Bos taurus CENP-V/GFA domain-containing protein (CENPV)

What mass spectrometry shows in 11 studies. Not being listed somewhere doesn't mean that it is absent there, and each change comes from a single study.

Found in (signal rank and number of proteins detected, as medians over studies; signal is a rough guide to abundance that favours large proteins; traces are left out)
* cumulus cells: rank 880 of 2100 (1 study)
* 8-12 cell embryo: rank 960 of 1600 (1 study)
* 4-6 cell embryo: rank 1100 of 1600 (1 study)
* testis: rank 1800 of 4400 (1 study)
* embryo: rank 1200 of 1700 (1 study)
* anterior pituitary: rank 1900 of 3800 (1 study)
* rumen epithelium: rank 1700 of 3000 (1 study)
* MDBK cells (Bos taurus with Caprine alphaherpesvirus 1): rank 1800 of 3100 (1 study)
* kidney: rank 2300 of 5200 (1 study)
* MDBK cells: rank 1900 of 3100 (1 study)
* arcuate nucleus: rank 2800 of 4300 (1 study)

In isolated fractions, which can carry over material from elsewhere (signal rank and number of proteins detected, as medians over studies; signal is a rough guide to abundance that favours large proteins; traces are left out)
* ovarian cortex, decellularized extracellular matrix: rank 270 of 1900 (1 study)
* ovarian medulla, decellularized extracellular matrix: rank 540 of 2200 (1 study)

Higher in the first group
* primary bovine myoblast lines derived from skeletal muscle and expanded in culture | conventional differentiation medium vs undifferentiated myoblasts in myoblast medium | 1.5x (n=2)